Title: murQ N-acetylmuramic acid 6-phosphate etherase in Bacillus subtilis [Q45582]

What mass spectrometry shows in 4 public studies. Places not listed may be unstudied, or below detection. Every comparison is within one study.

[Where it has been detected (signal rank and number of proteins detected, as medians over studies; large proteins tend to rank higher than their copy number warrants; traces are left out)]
* pellicle biofilm — rank 1300 of 2500 (1 study)

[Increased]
* 3% ethanol (60 min) vs untreated — Bacillus subtilis PY79 wild-type cells — quantified only in WT ethanol (n=3)
* 3% ethanol (60 min) vs untreated, in stressosome deletion strain — Bacillus subtilis PY79 cells with clean deletion of rsbRA-rsbS and all other stressosome components — 2.7-fold (n=3)
* 3% ethanol (60 min) vs untreated, in rsbRA/rsbS stop-codon strain — Bacillus subtilis PY79 cells with stop codons in rsbRA and rsbS and deletion of other stressosome components — 2.8-fold (n=3)
* 60 min at 54 °C vs before heat shock, wild type — Bacillus subtilis cultures grown in LB medium at 37 °C — 2.2-fold (n=3)
* 20 h vs 8 h of biofilm growth — pellicle biofilm of Bacillus subtilis NCIB 3610 — 1.8-fold (n=3)
* 32 h vs 8 h of biofilm growth — pellicle biofilm of Bacillus subtilis NCIB 3610 — 1.7-fold (n=3)

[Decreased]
* 75 g/L surfactin (10 min) vs untreated — Bacillus subtilis strain 168 (KM0) cells grown in mineral salt medium — 1.6-fold (n=3)
* ymcA deletion vs wild type, 60 min after shift to 54 °C — Bacillus subtilis cultures grown in LB medium at 37 °C — 3.3-fold (n=3)